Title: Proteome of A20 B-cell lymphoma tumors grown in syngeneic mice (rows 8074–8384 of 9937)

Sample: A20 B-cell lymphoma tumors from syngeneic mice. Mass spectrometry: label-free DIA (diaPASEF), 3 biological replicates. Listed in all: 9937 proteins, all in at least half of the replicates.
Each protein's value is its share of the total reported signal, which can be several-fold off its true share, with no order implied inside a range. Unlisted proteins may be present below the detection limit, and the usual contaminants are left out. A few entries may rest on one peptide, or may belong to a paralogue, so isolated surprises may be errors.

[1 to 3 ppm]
{"gene": "Abcc9", "description": "ATP-binding cassette sub-family C member 9"}
{"gene": "Abhd2", "description": "Monoacylglycerol lipase ABHD2"}
{"gene": "Abhd4", "description": "(Lyso)-N-acylphosphatidylethanolamine lipase"}
{"gene": "Abl2", "description": "Tyrosine-protein kinase ABL2"}
{"gene": "Ace", "description": "Angiotensin-converting enzyme"}
{"gene": "Acot6", "description": "Acyl-coenzyme A thioesterase 6"}
{"gene": "Adam2", "description": "Disintegrin and metalloproteinase domain-containing protein 2"}
{"gene": "Add2", "description": "Beta-adducin"}
{"gene": "Adh1", "description": "Alcohol dehydrogenase 1"}
{"gene": "Akna", "description": "Microtubule organization protein AKNA"}
{"gene": "Akr1c18", "description": "Aldo-keto reductase family 1 member C18"}
{"gene": "Alkbh1", "description": "Nucleic acid dioxygenase ALKBH1"}
{"gene": "Alox8", "description": "Polyunsaturated fatty acid lipoxygenase ALOX8"}
{"gene": "Anapc11", "description": "Anaphase-promoting complex subunit 11"}
{"gene": "Arhgef10l", "description": "Rho guanine nucleotide exchange factor 10-like protein"}
{"gene": "Arhgef17", "description": "Rho guanine nucleotide exchange factor 17"}
{"gene": "Arl11", "description": "ADP-ribosylation factor-like protein 11"}
{"gene": "Atg4c", "description": "Cysteine protease ATG4C"}
{"gene": "Atl1", "description": "Atlastin-1"}
{"gene": "Atp13a2", "description": "Polyamine-transporting ATPase 13A2"}
{"gene": "Atxn7l3", "description": "Ataxin-7-like protein 3"}
{"gene": "Bbs9", "description": "Protein PTHB1"}
{"gene": "Bcl11a", "description": "BCL11 transcription factor A"}
{"gene": "Bcl2", "description": "Apoptosis regulator Bcl-2"}
{"gene": "Bcl9l", "description": "B-cell CLL/lymphoma 9-like protein"}
{"gene": "Bora", "description": "Protein aurora borealis"}
{"gene": "Borcs8", "description": "BLOC-1-related complex subunit 8"}
{"gene": "Bub1", "description": "Mitotic checkpoint serine/threonine-protein kinase BUB1"}
{"gene": "C2", "description": "Complement C2"}
{"gene": "C2cd2", "description": "C2 domain-containing protein 2"}
{"gene": "C2cd3", "description": "C2 domain-containing protein 3"}
{"gene": "Capn5", "description": "Calpain-5"}
{"gene": "Casp12", "description": "Caspase-12"}
{"gene": "Cbx2", "description": "Chromobox protein homolog 2"}
{"gene": "Ccdc32", "description": "Coiled-coil domain-containing protein 32"}
{"gene": "Ccdc69", "description": "Coiled-coil domain-containing protein 69"}
{"gene": "Ccl19", "description": "C-C motif chemokine 19"}
{"gene": "Ccl9", "description": "C-C motif chemokine 9"}
{"gene": "Ccnf", "description": "Cyclin-F"}
{"gene": "Ccnt2", "description": "Cyclin-T2"}
{"gene": "Ccr5", "description": "C-C chemokine receptor type 5"}
{"gene": "Cd200r1", "description": "Cell surface glycoprotein CD200 receptor 1"}
{"gene": "Cd276", "description": "CD276 antigen"}
{"gene": "Cd300lg", "description": "CMRF35-like molecule 9"}
{"gene": "Cd80", "description": "T-lymphocyte activation antigen CD80"}
{"gene": "Cdc6", "description": "Cell division control protein 6 homolog"}
{"gene": "Cdin1", "description": "CDAN1-interacting nuclease 1"}
{"gene": "Cdk18", "description": "Cyclin-dependent kinase 18"}
{"gene": "Cenpw", "description": "Centromere protein W"}
{"gene": "Cep162", "description": "Centrosomal protein of 162 kDa"}
{"gene": "Cep290", "description": "Centrosomal protein of 290 kDa"}
{"gene": "Cep350", "description": "Centrosome-associated protein 350"}
{"gene": "Cep89", "description": "Centrosomal protein of 89 kDa"}
{"gene": "Cep95", "description": "Centrosomal protein of 95 kDa"}
{"gene": "Ces1f", "description": "Carboxylesterase 1F"}
{"gene": "Chdh", "description": "Choline dehydrogenase, mitochondrial"}
{"gene": "Clca3a1", "description": "Calcium-activated chloride channel regulator 3A-1"}
{"gene": "Clec11a", "description": "C-type lectin domain family 11 member A"}
{"gene": "Clstn1", "description": "Calsyntenin-1"}
{"gene": "Cmtm4", "description": "CKLF-like MARVEL transmembrane domain-containing protein 4"}
{"gene": "Cntnap2", "description": "Contactin-associated protein-like 2"}
{"gene": "Coa5", "description": "Cytochrome c oxidase assembly factor 5"}
{"gene": "Coa6", "description": "Cytochrome c oxidase assembly factor 6 homolog"}
{"gene": "Col11a1", "description": "Collagen alpha-1(XI) chain"}
{"gene": "Col9a1", "description": "Collagen alpha-1(IX) chain"}
{"gene": "Cop1", "description": "E3 ubiquitin-protein ligase COP1"}
{"gene": "Cpn1", "description": "Carboxypeptidase N catalytic chain"}
{"gene": "Crybg3", "description": "Beta/gamma crystallin domain-containing protein 3"}
{"gene": "Cstf2t", "description": "Cleavage stimulation factor subunit 2 tau variant"}
{"gene": "Cyp4f3", "description": "Cytochrome P450 4F3"}
{"gene": "Daam2", "description": "Disheveled-associated activator of morphogenesis 2"}
{"gene": "Depdc7", "description": "DEP domain-containing protein 7"}
{"gene": "Desi2", "description": "Deubiquitinase DESI2"}
{"gene": "Dgkd", "description": "Diacylglycerol kinase delta"}
{"gene": "Diaph3", "description": "Protein diaphanous homolog 3"}
{"gene": "Dip2a", "description": "Disco-interacting protein 2 homolog A"}
{"gene": "Dlg5", "description": "Disks large homolog 5"}
{"gene": "Dnaaf2", "description": "Protein kintoun"}
{"gene": "Dnajb2", "description": "DnaJ homolog subfamily B member 2"}
{"gene": "Dnase1l3", "description": "Deoxyribonuclease gamma"}
{"gene": "Dscaml1", "description": "Cell adhesion molecule DSCAML1"}
{"gene": "Dusp6", "description": "Dual specificity protein phosphatase 6"}
{"gene": "E4f1", "description": "Transcription factor E4F1"}
{"gene": "Ebf1", "description": "Transcription factor COE1"}
{"gene": "Eeig2", "description": "EEIG family member 2"}
{"gene": "Enpep", "description": "Glutamyl aminopeptidase"}
{"gene": "Eola1", "description": "Protein EOLA1"}
{"gene": "Epsti1", "description": "Epithelial-stromal interaction protein 1"}
{"gene": "Evi2a", "description": "Protein EVI2A"}
{"gene": "Faap20", "description": "Fanconi anemia core complex-associated protein 20"}
{"gene": "Fads3", "description": "Fatty acid desaturase 3"}
{"gene": "Fam114a1", "description": "Protein Noxp20"}
{"gene": "Fam193a", "description": "Protein FAM193A"}
{"gene": "Fam210b", "description": "Protein FAM210B, mitochondrial"}
{"gene": "Fap", "description": "Prolyl endopeptidase FAP"}
{"gene": "Fbxo33", "description": "F-box only protein 33"}
{"gene": "Fbxo46", "description": "F-box only protein 46"}
{"gene": "Filip1l", "description": "Filamin A-interacting protein 1-like"}
{"gene": "Fkbpl", "description": "FK506-binding protein-like"}
{"gene": "Fnip1", "description": "Folliculin-interacting protein 1"}
{"gene": "Fsip2", "description": "Fibrous sheath-interacting protein 2"}
{"gene": "Fundc1", "description": "FUN14 domain-containing protein 1"}
{"gene": "Fzd2", "description": "Frizzled-2"}
{"gene": "Galnt10", "description": "Polypeptide N-acetylgalactosaminyltransferase 10"}
{"gene": "Ggh", "description": "Gamma-glutamyl hydrolase"}
{"gene": "Gpc6", "description": "Glypican-6"}
{"gene": "Gpr171", "description": "G-protein coupled receptor 171"}
{"gene": "Gpr84", "description": "G-protein coupled receptor 84"}
{"gene": "Grap2", "description": "GRB2-related adaptor protein 2"}
{"gene": "Gse1", "description": "Genetic suppressor element 1"}
{"gene": "Gtf2ird1", "description": "General transcription factor II-I repeat domain-containing protein 1"}
{"gene": "Hace1", "description": "E3 ubiquitin-protein ligase HACE1"}
{"gene": "Hfe", "description": "Hereditary hemochromatosis protein homolog"}
{"gene": "Hide1", "description": "Protein HIDE1"}
{"gene": "Hmcn2", "description": "Hemicentin-2"}
{"gene": "Hoxa7", "description": "Homeobox protein Hox-A7"}
{"gene": "Hpgds", "description": "Hematopoietic prostaglandin D synthase"}
{"gene": "Ift172", "description": "Intraflagellar transport protein 172 homolog"}
{"gene": "Igf1r", "description": "Insulin-like growth factor 1 receptor"}
{"gene": "Ino80d", "description": "INO80 complex subunit D"}
{"gene": "Jam3", "description": "Junctional adhesion molecule C"}
{"gene": "Jarid2", "description": "Protein Jumonji"}
{"gene": "Kcnab1", "description": "Voltage-gated potassium channel subunit beta-1"}
{"gene": "Kctd9", "description": "BTB/POZ domain-containing protein KCTD9"}
{"gene": "Klhdc2", "description": "Kelch domain-containing protein 2"}
{"gene": "Klhl12", "description": "Kelch-like protein 12"}
{"gene": "Klhl18", "description": "Kelch-like protein 18"}
{"gene": "Klhl7", "description": "Kelch-like protein 7"}
{"gene": "Krt7", "description": "Keratin, type II cytoskeletal 7"}
{"gene": "Kynu", "description": "Kynureninase"}
{"gene": "Lcat", "description": "Phosphatidylcholine-sterol acyltransferase"}
{"gene": "Ldlrap1", "description": "Low density lipoprotein receptor adapter protein 1"}
{"gene": "Lmo4", "description": "LIM domain transcription factor LMO4"}
{"gene": "Lnx2", "description": "Ligand of Numb protein X 2"}
{"gene": "Loxl3", "description": "Lysyl oxidase homolog 3"}
{"gene": "Lrsam1", "description": "E3 ubiquitin-protein ligase LRSAM1"}
{"gene": "Ltbp1", "description": "Latent-transforming growth factor beta-binding protein 1"}
{"gene": "Lyl1", "description": "Protein lyl-1"}
{"gene": "Madcam1", "description": "Mucosal addressin cell adhesion molecule 1"}
{"gene": "Map3k6", "description": "Mitogen-activated protein kinase kinase kinase 6"}
{"gene": "Mapk8ip3", "description": "C-Jun-amino-terminal kinase-interacting protein 3"}
{"gene": "Mapt", "description": "Microtubule-associated protein tau"}
{"gene": "Marveld1", "description": "MARVEL domain-containing protein 1"}
{"gene": "Mastl", "description": "Serine/threonine-protein kinase greatwall"}
{"gene": "Mblac2", "description": "Acyl-coenzyme A thioesterase MBLAC2"}
{"gene": "Mertk", "description": "Tyrosine-protein kinase Mer"}
{"gene": "Mfsd11", "description": "UNC93-like protein MFSD11"}
{"gene": "Mga", "description": "MAX gene-associated protein"}
{"gene": "Micu3", "description": "Calcium uptake protein 3, mitochondrial"}
{"gene": "Mmp19", "description": "Matrix metalloproteinase-19"}
{"gene": "Mmp8", "description": "Neutrophil collagenase"}
{"gene": "Mreg", "description": "Melanoregulin"}
{"gene": "Mtf1", "description": "Metal regulatory transcription factor 1"}
{"gene": "Mtrf1", "description": "Peptide chain release factor 1, mitochondrial"}
{"gene": "Myo7a", "description": "Unconventional myosin-VIIa"}
{"gene": "N4bp1", "description": "NEDD4-binding protein 1"}
{"gene": "Nckap5l", "description": "Nck-associated protein 5-like"}
{"gene": "Ncoa7", "description": "Nuclear receptor coactivator 7"}
{"gene": "Ndel1", "description": "Nuclear distribution protein nudE-like 1"}
{"gene": "Ndfip2", "description": "NEDD4 family-interacting protein 2"}
{"gene": "Ndor1", "description": "NADPH-dependent diflavin oxidoreductase 1"}
{"gene": "Ndufaf8", "description": "NADH dehydrogenase [ubiquinone] 1 alpha subcomplex assembly factor 8"}
{"gene": "Nebl", "description": "LIM zinc-binding domain-containing Nebulette"}
{"gene": "Nefl", "description": "Neurofilament light polypeptide"}
{"gene": "Nexn", "description": "Nexilin"}
{"gene": "Nfia", "description": "Nuclear factor 1 A-type"}
{"gene": "Nfya", "description": "Nuclear transcription factor Y subunit alpha"}
{"gene": "Nlrp3", "description": "NACHT, LRR and PYD domains-containing protein 3"}
{"gene": "Nox3", "description": "NADPH oxidase 3"}
{"gene": "Nr2c1", "description": "Nuclear receptor subfamily 2 group C member 1"}
{"gene": "Nudt13", "description": "NAD(P)H pyrophosphatase NUDT13, mitochondrial"}
{"gene": "Nudt6", "description": "Nucleoside diphosphate-linked moiety X motif 6"}
{"gene": "Oas3", "description": "2'-5'-oligoadenylate synthase 3"}
{"gene": "Ocrl", "description": "Inositol polyphosphate 5-phosphatase OCRL"}
{"gene": "Osbpl6", "description": "Oxysterol-binding protein-related protein 6"}
{"gene": "Oscp1", "description": "Protein OSCP1"}
{"gene": "Oxld1", "description": "Oxidoreductase-like domain-containing protein 1"}
{"gene": "P01630", "description": "Ig kappa chain V-II region 7S34.1"}
{"gene": "P01648", "description": "Ig kappa chain V-V region HP 91A3"}
{"gene": "P01804", "description": "Ig heavy chain V-III region HPC76"}
{"gene": "P2ry12", "description": "P2Y purinoceptor 12"}
{"gene": "P3h3", "description": "Prolyl 3-hydroxylase 3"}
{"gene": "Pacsin3", "description": "Protein kinase C and casein kinase II substrate protein 3"}
{"gene": "Pam", "description": "Peptidyl-glycine alpha-amidating monooxygenase"}
{"gene": "Pank1", "description": "Pantothenate kinase 1"}
{"gene": "Paqr3", "description": "Progestin and adipoQ receptor family member 3"}
{"gene": "Pbx1", "description": "Pre-B-cell leukemia transcription factor 1"}
{"gene": "Pcdhb14", "description": "Protocadherin beta-14"}
{"gene": "Pcgf2", "description": "Polycomb group RING finger protein 2"}
{"gene": "Pdcd1", "description": "Programmed cell death protein 1"}
{"gene": "Pde1c", "description": "Dual specificity calcium/calmodulin-dependent 3',5'-cyclic nucleotide phosphodiesterase 1C"}
{"gene": "Pde3b", "description": "cGMP-inhibited 3',5'-cyclic phosphodiesterase 3B"}
{"gene": "Pex2", "description": "Peroxisome biogenesis factor 2"}
{"gene": "Phf20", "description": "PHD finger protein 20"}
{"gene": "Phkg2", "description": "Phosphorylase b kinase gamma catalytic chain, liver/testis isoform"}
{"gene": "Pick1", "description": "PRKCA-binding protein"}
{"gene": "Pik3cb", "description": "Phosphatidylinositol 4,5-bisphosphate 3-kinase catalytic subunit beta isoform"}
{"gene": "Pla1a", "description": "Phospholipase A1 member A"}
{"gene": "Pla2g12a", "description": "Group XIIA secretory phospholipase A2"}
{"gene": "Plat", "description": "Tissue-type plasminogen activator"}
{"gene": "Plekhh3", "description": "Pleckstrin homology domain-containing family H member 3"}
{"gene": "Plk2", "description": "Serine/threonine-protein kinase PLK2"}
{"gene": "Plxnb1", "description": "Plexin-B1"}
{"gene": "Pmm1", "description": "Phosphomannomutase 1"}
{"gene": "Pold4", "description": "DNA polymerase delta subunit 4"}
{"gene": "Pomt2", "description": "Protein O-mannosyl-transferase 2"}
{"gene": "Pradc1", "description": "Protease-associated domain-containing protein 1"}
{"gene": "Pram1", "description": "PML-RARA-regulated adapter molecule 1"}
{"gene": "Prdm4", "description": "PR domain zinc finger protein 4"}
{"gene": "Prkar1b", "description": "cAMP-dependent protein kinase type I-beta regulatory subunit"}
{"gene": "Prkch", "description": "Protein kinase C eta type"}
{"gene": "Prl7d1", "description": "Prolactin-7D1"}
{"gene": "Prnd", "description": "Prion-like protein doppel"}
{"gene": "Prr12", "description": "Proline-rich protein 12"}
{"gene": "Prune2", "description": "Protein prune homolog 2"}
{"gene": "Ptp4a3", "description": "Protein tyrosine phosphatase type IVA 3"}
{"gene": "Pwwp2a", "description": "PWWP domain-containing protein 2A"}
{"gene": "Pyroxd2", "description": "Pyridine nucleotide-disulfide oxidoreductase domain-containing protein 2"}
{"gene": "Q9CRW3", "description": "UPF0538 protein C2orf76 homolog"}
{"gene": "Rab20", "description": "Ras-related protein Rab-20"}
{"gene": "Rab39a", "description": "Ras-related protein Rab-39A"}
{"gene": "Rabl2", "description": "Rab-like protein 2A"}
{"gene": "Rad51d", "description": "DNA repair protein RAD51 homolog 4"}
{"gene": "Ralgps2", "description": "Ras-specific guanine nucleotide-releasing factor RalGPS2"}
{"gene": "Rassf6", "description": "Ras association domain-containing protein 6"}
{"gene": "Rbbp8", "description": "DNA endonuclease RBBP8"}
{"gene": "Rbp7", "description": "Retinoid-binding protein 7"}
{"gene": "Rexo1", "description": "RNA exonuclease 1 homolog"}
{"gene": "Rgl2", "description": "Ral guanine nucleotide dissociation stimulator-like 2"}
{"gene": "Rmdn2", "description": "Regulator of microtubule dynamics protein 2"}
{"gene": "Rnf181", "description": "E3 ubiquitin-protein ligase RNF181"}
{"gene": "Rnf8", "description": "E3 ubiquitin-protein ligase RNF8"}
{"gene": "Rtel1", "description": "Regulator of telomere elongation helicase 1"}
{"gene": "S100pbp", "description": "S100P-binding protein"}
{"gene": "Satb2", "description": "DNA-binding protein SATB2"}
{"gene": "Sbf2", "description": "Myotubularin-related protein 13"}
{"gene": "Scarf1", "description": "Scavenger receptor class F member 1"}
{"gene": "Scin", "description": "Scinderin"}
{"gene": "Sdc4", "description": "Syndecan-4"}
{"gene": "Sdsl", "description": "Serine dehydratase-like"}
{"gene": "Sema4c", "description": "Semaphorin-4C"}
{"gene": "Septin4", "description": "Septin-4"}
{"gene": "Serpinb5", "description": "Serpin B5"}
{"gene": "Setdb2", "description": "Histone-lysine N-methyltransferase SETDB2"}
{"gene": "Sgms1", "description": "Phosphatidylcholine:ceramide cholinephosphotransferase 1"}
{"gene": "Sh3bp5l", "description": "SH3 domain-binding protein 5-like"}
{"gene": "Sh3pxd2a", "description": "SH3 and PX domain-containing protein 2A"}
{"gene": "Siah1a", "description": "E3 ubiquitin-protein ligase SIAH1A"}
{"gene": "Sipa1l1", "description": "Signal-induced proliferation-associated 1-like protein 1"}
{"gene": "Slamf1", "description": "Signaling lymphocytic activation molecule"}
{"gene": "Slc14a1", "description": "Urea transporter 1"}
{"gene": "Slc16a13", "description": "Monocarboxylate transporter 13"}
{"gene": "Slc35d1", "description": "Nucleotide sugar transporter SLC35D1"}
{"gene": "Slc41a1", "description": "Solute carrier family 41 member 1"}
{"gene": "Slc44a3", "description": "Choline transporter-like protein 3"}
{"gene": "Slfn9", "description": "Schlafen family member 9"}
{"gene": "Smug1", "description": "Single-strand selective monofunctional uracil DNA glycosylase"}
{"gene": "Snx33", "description": "Sorting nexin-33"}
{"gene": "Sppl2b", "description": "Signal peptide peptidase-like 2B"}
{"gene": "Spred2", "description": "Sprouty-related, EVH1 domain-containing protein 2"}
{"gene": "Srxn1", "description": "Sulfiredoxin-1"}
{"gene": "Stil", "description": "SCL-interrupting locus protein homolog"}
{"gene": "Stk39", "description": "STE20/SPS1-related proline-alanine-rich protein kinase"}
{"gene": "Stxbp4", "description": "Syntaxin-binding protein 4"}
{"gene": "Styx", "description": "Serine/threonine/tyrosine-interacting protein"}
{"gene": "Sumf2", "description": "Inactive C-alpha-formylglycine-generating enzyme 2"}
{"gene": "Svep1", "description": "Sushi, von Willebrand factor type A, EGF and pentraxin domain-containing protein 1"}
{"gene": "Synj2", "description": "Synaptojanin-2"}
{"gene": "Tbc1d14", "description": "TBC1 domain family member 14"}
{"gene": "Tbc1d31", "description": "TBC1 domain family member 31"}
{"gene": "Tcf20", "description": "Transcription factor 20"}
{"gene": "Tgfbr3", "description": "Transforming growth factor beta receptor type 3"}
{"gene": "Thbd", "description": "Thrombomodulin"}
{"gene": "Thbs4", "description": "Thrombospondin-4"}
{"gene": "Tm2d1", "description": "TM2 domain-containing protein 1"}
{"gene": "Tmem260", "description": "Protein O-mannosyl-transferase TMEM260"}
{"gene": "Tmem88", "description": "Transmembrane protein 88"}
{"gene": "Tnfrsf13b", "description": "Tumor necrosis factor receptor superfamily member 13B"}
{"gene": "Tnip2", "description": "TNFAIP3-interacting protein 2"}
{"gene": "Tnks", "description": "Poly [ADP-ribose] polymerase tankyrase-1"}
{"gene": "Tnrc6b", "description": "Trinucleotide repeat-containing gene 6B protein"}
{"gene": "Togaram1", "description": "TOG array regulator of axonemal microtubules protein 1"}
{"gene": "Treml1", "description": "Trem-like transcript 1 protein"}
{"gene": "Triap1", "description": "TP53-regulated inhibitor of apoptosis 1"}
{"gene": "Trim34a", "description": "E3 ubiquitin-protein ligase TRIM34A"}
{"gene": "Trim54", "description": "Tripartite motif-containing protein 54"}
{"gene": "Tspyl1", "description": "Testis-specific Y-encoded-like protein 1"}
{"gene": "Ttc39c", "description": "Tetratricopeptide repeat protein 39C"}
{"gene": "Tubg2", "description": "Tubulin gamma-2 chain"}
{"gene": "Ubtd2", "description": "Ubiquitin domain-containing protein 2"}
{"gene": "Usp11", "description": "Ubiquitin carboxyl-terminal hydrolase 11"}
{"gene": "Usp22", "description": "Ubiquitin carboxyl-terminal hydrolase 22"}
{"gene": "Wdr47", "description": "WD repeat-containing protein 47"}
{"gene": "Wdr83os", "description": "PAT complex subunit Asterix"}
{"gene": "Yaf2", "description": "YY1-associated factor 2"}
{"gene": "Zbtb7b", "description": "Zinc finger and BTB domain-containing protein 7B"}
{"gene": "Zc3h12d", "description": "Probable ribonuclease ZC3H12D"}
{"gene": "Zdhhc12", "description": "Palmitoyltransferase ZDHHC12"}
{"gene": "Zdhhc2", "description": "Palmitoyltransferase ZDHHC2"}
{"gene": "Zeb2", "description": "Zinc finger E-box-binding homeobox 2"}
{"gene": "Zfp90", "description": "Zinc finger protein 90"}
{"gene": "Zhx3", "description": "Zinc fingers and homeoboxes protein 3"}
{"gene": "Znf382", "description": "Zinc finger protein 382"}
{"gene": "Znf467", "description": "Zinc finger protein 467"}
{"gene": "Znf496", "description": "Zinc finger protein 496"}
{"gene": "Znf532", "description": "Zinc finger protein 532"}
{"gene": "Znf574", "description": "Zinc finger protein 574"}
{"gene": "Znf609", "description": "Zinc finger protein 609"}
{"gene": "Znf667", "description": "Zinc finger protein 667"}
{"gene": "Zswim9", "description": "Uncharacterized protein ZSWIM9"}
{"gene": "Zup1", "description": "Zinc finger-containing ubiquitin peptidase 1"}